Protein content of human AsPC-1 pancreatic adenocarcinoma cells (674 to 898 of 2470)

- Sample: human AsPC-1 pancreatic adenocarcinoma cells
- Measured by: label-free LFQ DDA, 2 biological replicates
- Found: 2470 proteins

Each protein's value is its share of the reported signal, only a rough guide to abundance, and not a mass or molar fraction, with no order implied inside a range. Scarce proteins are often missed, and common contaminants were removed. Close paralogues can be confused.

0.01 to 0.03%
- ABCE1
- ABHD14B
- ACTR1A
- ADK
- ADSS2
- AKR1A1
- AKR7A2
- AKR7A3
- ALYREF
- ANP32B
- ANP32E
- AP2A1
- AP2B1
- APEH
- APEX1
- APMAP
- ASNS
- ASPH
- ATAD3A
- ATP5PD
- B2M
- BANF1
- BUB3
- BZW1
- CAD
- CALB2
- CAMK2D
- CAPRIN1
- CAT
- CBX3
- CCAR2
- CCDC6
- CD2AP
- CD44
- CDC37
- CHCHD2/CHCHD2P9
- CHCHD3
- CHMP4B
- CMBL
- CNBP
- CNN2
- CNPY2
- COX5A
- COX6C
- COX7A2
- CPT1A
- CTSA
- CTSZ
- CYB5R3
- CYFIP1
- DAZAP1
- DBNL
- DCTN2
- DDAH1
- DDAH2
- DDT/DDTL
- DDX6
- DHX15
- DKC1
- DLAT
- DNAJA1
- DNAJA2
- DNM1L
- DPP4
- DPYSL3
- DTYMK
- DYNLL1
- EIF3D
- EIF3F
- EIF3G
- EIF3H
- EIF4G1
- EIF4G2
- EIF5
- EIF5B
- ELOC
- EML4
- EPB41L2
- ESD
- ESYT2
- ETF1
- EWSR1
- FAM120A
- FDPS
- FERMT1
- FUBP3
- GDA
- GFUS
- GGCT
- GLRX3
- GNPDA1
- GRN
- H1-2
- HADH
- HARS1
- HIBCH
- HNRNPDL
- HNRNPH2
- IMPA1
- ITPA
- ITPRID2
- JPT2
- KIF13B
- LAP3
- LRRC59
- LRRFIP1
- MARS1
- MAT2B
- MCCC2
- MGST3
- MLEC
- MRPL12
- MYDGF
- MYL1/MYL3
- MYO18A
- NANS
- NASP
- NAXE
- NDRG1
- NDUFAB1
- NDUFS1
- NNT
- NOP56
- NOP58
- NSF
- NSUN2
- NUCB1
- NUDT21
- NUTF2
- OCIAD2
- PAFAH1B2
- PAFAH1B3
- PCK2
- PDCD6
- PDLIM7
- PFDN2
- PGRMC1
- PKP2
- PLCB3
- PLS1
- PMM2
- PNPT1
- POR
- PPM1G
- PRMT1
- PRPS1
- PSAT1
- PSMB4
- PSMB6
- PSMC3
- PSMC4
- PSMC5
- PSMD13
- PSMD3
- PSMD4
- PUF60
- RAB10
- RAB2A/RAB2B
- RALB
- RANBP2
- RANGAP1
- RBM3
- RBM39
- RCC1
- RHOG
- RNASET2
- ROCK2
- RPL23
- RPL24
- RPL26L1
- RPL35
- RPL35A
- RPLP1
- RPS10/RPS10P5
- RPS24
- RPS29
- RPS5
- RPS6
- RSL1D1
- RTCB
- S100A16
- SARNP
- SARS1
- SDF4
- SDHA
- SEC31A
- SF1
- SF3A3
- SLC25A1
- SLC3A2
- SLK
- SMC1A
- SMC3
- SNRPA1
- SNRPF
- SPR
- SRP9
- SRRT
- SSRP1
- SUCLA2
- SUCLG2
- SUMO1
- TARDBP
- THRAP3
- TIMM13
- TJP1
- TM9SF3
- TMED9
- TNPO1
- TPM4
- TSN
- TTLL12
- TWF1
- UBA6
- UBE2I
- UBE2L3
- UBR4
- UPF1
- UQCRB
- USP5
- USP7
- VPS26A
- VPS29
- XRN2
- ZYX